Proximity partners of N-terminally BirA*-tagged METTL3 in human HEK293 cells, compared with nuclear-targeted BirA*

METTL3 is the catalytic subunit of the main m6A RNA methyltransferase. It forms a heterodimer with METTL14 and associates with the auxiliary factors WTAP, VIRMA, HAKAI (CBLL1), RBM15 and ZC3H13. In BioID, the bait is fused to a promiscuous biotin ligase (BirA*) that labels nearby proteins in living cells, and the labelled proteins are pulled down with streptavidin. Here BirA*-METTL3 was induced in HEK293 T-REx Flp-In cells with doxycycline and biotin for 24 h. It was compared with BirA* carrying a nuclear localisation signal, which controls for general nucleoplasmic labelling.

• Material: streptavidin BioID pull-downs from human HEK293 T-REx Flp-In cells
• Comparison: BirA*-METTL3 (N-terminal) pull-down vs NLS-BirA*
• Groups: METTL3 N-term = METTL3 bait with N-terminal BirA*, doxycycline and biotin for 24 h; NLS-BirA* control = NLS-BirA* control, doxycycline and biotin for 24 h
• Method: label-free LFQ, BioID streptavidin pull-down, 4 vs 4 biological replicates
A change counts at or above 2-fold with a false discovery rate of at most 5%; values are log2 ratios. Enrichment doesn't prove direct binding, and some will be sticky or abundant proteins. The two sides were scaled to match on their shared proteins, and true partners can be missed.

Of 1167 proteins compared, 83 were enriched.

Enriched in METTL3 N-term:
• METTL3 – N(6)-adenosine-methyltransferase catalytic subunit METTL3	+15.4, 4/4 agree, q=9e-09
• METTL14 – N(6)-adenosine-methyltransferase non-catalytic subunit METTL14	+6.9, 4/4 agree, q=3e-05
• VIRMA – Protein virilizer homolog	+6.9, 4/4 agree, q=1e-06
• YWHAE – 14-3-3 protein epsilon	+5.2, 4/4 agree, q=4e-08
• KIF2A – Kinesin-like protein KIF2A	+5.0, 4/4 agree, q=1e-06
• CBLL1 – E3 ubiquitin-protein ligase Hakai	+3.3, 4/4 agree, q=5e-06
• MLH1 – DNA mismatch repair protein Mlh1	+3.1, 4/4 agree, q=7e-06
• ZC3H13 – Zinc finger CCCH domain-containing protein 13	+2.3, 4/4 agree, q=8e-06
• COMMD8 – COMM domain-containing protein 8	+2.1, 3/3 agree, q=0.009
• TPR – Nucleoprotein TPR	+2.0, 4/4 agree, q=7e-06
• KPNA3 – Importin subunit alpha-4	+1.9, 3/3 agree, q=0.0006
• UBA3 – NEDD8-activating enzyme E1 catalytic subunit	+1.8, 3/3 agree, q=0.0008
• RPL37 – Large ribosomal subunit protein eL37	+1.7, 3/3 agree, q=0.001
• PABIR1 – PPP2R1A-PPP2R2A-interacting phosphatase regulator 1	+1.6, 4/4 agree, q=0.0001
• NSFL1C – NSFL1 cofactor p47	+1.6, 4/4 agree, q=0.0009
• WRNIP1 – ATPase WRNIP1	+1.6, 4/4 agree, q=0.0003
• PIH1D1 – PIH1 domain-containing protein 1	+1.5, 4/4 agree, q=0.003
• USP28 – Ubiquitin carboxyl-terminal hydrolase 28	+1.5, 4/4 agree, q=3e-05
• PPP6R3 – Serine/threonine-protein phosphatase 6 regulatory subunit 3	+1.5, 4/4 agree, q=0.0001
• SIN3B – Paired amphipathic helix protein Sin3b	+1.5, 4/4 agree, q=0.0001
• ZBTB21 – Zinc finger and BTB domain-containing protein 21	+1.4, 4/4 agree, q=7e-06
• FAM133B/FAM133A – Protein FAM133B	+1.4, 3/3 agree, q=0.01
• CIAPIN1 – Anamorsin	+1.4, 4/4 agree, q=3e-05
• ARID1B – AT-rich interactive domain-containing protein 1B	+1.4, 4/4 agree, q=0.0005
• MEF2D – Myocyte-specific enhancer factor 2D	+1.4, 4/4 agree, q=0.0007
• TTF1 – Transcription termination factor 1	+1.4, 4/4 agree, q=0.0004
• XAB2 – Pre-mRNA-splicing factor SYF1	+1.4, 4/4 agree, q=7e-06
• SRSF1 – Serine/arginine-rich splicing factor 1	+1.3, 4/4 agree, q=0.002
• TASOR2 – Protein TASOR 2	+1.3, 4/4 agree, q=0.002
• TFIP11 – Tuftelin-interacting protein 11	+1.3, 4/4 agree, q=9e-06
• RNF40 – E3 ubiquitin-protein ligase BRE1B	+1.3, 4/4 agree, q=0.009
• CSTF2 – Cleavage stimulation factor subunit 2	+1.3, 4/4 agree, q=0.0003
• SYMPK – Symplekin	+1.3, 4/4 agree, q=0.0003
• TP53BP1 – TP53-binding protein 1	+1.3, 4/4 agree, q=0.0002
• IRF2BP2 – Interferon regulatory factor 2-binding protein 2	+1.2, 4/4 agree, q=0.003
• RPS9 – Small ribosomal subunit protein uS4	+1.2, 4/4 agree, q=0.0007
• H1-0 – Histone H1.0	+1.2, 4/4 agree, q=0.006
• YEATS2 – YEATS domain-containing protein 2	+1.2, 4/4 agree, q=4e-05
• KNL1 – Outer kinetochore KNL1 complex subunit KNL1	+1.2, 4/4 agree, q=4e-05
• CRNKL1 – Crooked neck-like protein 1	+1.2, 4/4 agree, q=7e-05
• SUPT5H – Transcription elongation factor SPT5	+1.2, 4/4 agree, q=0.0004
• NASP – Nuclear autoantigenic sperm protein	+1.2, 4/4 agree, q=3e-05
• RPL26L1 – Ribosomal protein uL24-like	+1.2, 4/4 agree, q=7e-05
• MORC2 – ATPase MORC2	+1.2, 4/4 agree, q=0.004
• SF3A3 – Splicing factor 3A subunit 3	+1.2, 4/4 agree, q=0.004
• EP400 – E1A-binding protein p400	+1.2, 4/4 agree, q=6e-05
• RPS23 – Small ribosomal subunit protein uS12	+1.2, 4/4 agree, q=0.0009
• ERCC5 – DNA excision repair protein ERCC-5	+1.2, 3/3 agree, q=0.001
• PMS2 – Mismatch repair endonuclease PMS2	+1.2, 4/4 agree, q=0.02
• ZSCAN18 – Zinc finger and SCAN domain-containing protein 18	+1.2, 4/4 agree, q=0.001
• CDC37 – Hsp90 co-chaperone Cdc37	+1.1, 4/4 agree, q=0.0003
• RPL22 – Large ribosomal subunit protein eL22	+1.1, 4/4 agree, q=0.0003
• PPP4R3A – Serine/threonine-protein phosphatase 4 regulatory subunit 3A	+1.1, 4/4 agree, q=0.0001
• SALL2 – Sal-like protein 2	+1.1, 4/4 agree, q=0.001
• RBM11 – Splicing regulator RBM11	+1.1, 4/4 agree, q=0.001
• KMT2D – Histone-lysine N-methyltransferase 2D	+1.1, 4/4 agree, q=0.002
• PML – Protein PML	+1.1, 4/4 agree, q=4e-05
• RPL10/RPL10L – Large ribosomal subunit protein uL16	+1.1, 4/4 agree, q=0.002
• USP42 – Ubiquitin carboxyl-terminal hydrolase 42	+1.1, 3/3 agree, q=0.02
• PSMC5 – 26S proteasome regulatory subunit 8	+1.1, 4/4 agree, q=0.02
• GTF3C4 – General transcription factor 3C polypeptide 4	+1.1, 4/4 agree, q=0.0002
• RPL15 – Large ribosomal subunit protein eL15	+1.1, 4/4 agree, q=0.009
• RPL27A – Large ribosomal subunit protein uL15	+1.1, 4/4 agree, q=0.0001
• RPA1 – Replication protein A 70 kDa DNA-binding subunit	+1.1, 4/4 agree, q=3e-05
• RPL36AL – Ribosomal protein eL42-like	+1.1, 4/4 agree, q=0.003
• RNF113A – E3 ubiquitin-protein ligase RNF113A	+1.1, 4/4 agree, q=0.0002
• RPL35 – Large ribosomal subunit protein uL29	+1.1, 4/4 agree, q=0.002
• CCAR2 – Cell cycle and apoptosis regulator protein 2	+1.1, 4/4 agree, q=3e-05
• BRIP1 – Fanconi anemia group J protein	+1.1, 4/4 agree, q=0.0003
• CHFR – E3 ubiquitin-protein ligase CHFR	+1.0, 3/3 agree, q=0.02
• NSA2 – Ribosome biogenesis protein NSA2 homolog	+1.0, 4/4 agree, q=0.007
• RPL29 – Large ribosomal subunit protein eL29	+1.0, 4/4 agree, q=0.001
• RPL8 – Large ribosomal subunit protein uL2	+1.0, 4/4 agree, q=0.001
• LYAR – Cell growth-regulating nucleolar protein	+1.0, 4/4 agree, q=0.0009
• SON – Protein SON	+1.0, 4/4 agree, q=0.002
• WAC – WW domain-containing adapter protein with coiled-coil	+1.0, 4/4 agree, q=0.0005
• HAT1 – Histone acetyltransferase type B catalytic subunit	+1.0, 4/4 agree, q=0.0006

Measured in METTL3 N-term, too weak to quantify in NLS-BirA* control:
• TXNL1 – Thioredoxin-like protein 1	4/4 replicates
• SHROOM3 – Protein Shroom3	4/4 replicates
• STAT5B/STAT5A – Signal transducer and activator of transcription 5B	4/4 replicates
• WTAP – Pre-mRNA-splicing regulator WTAP	4/4 replicates
• PSMD1 – 26S proteasome non-ATPase regulatory subunit 1	4/4 replicates
• YWHAZ – 14-3-3 protein zeta/delta	4/4 replicates

Against a nuclear background control, the METTL3 neighbourhood is still led by its known partners METTL14 and VIRMA. Hakai (CBLL1) and ZC3H13 are also enriched, and WTAP is detected only with the bait. The 14-3-3 proteins YWHAE and YWHAZ are also strongly enriched.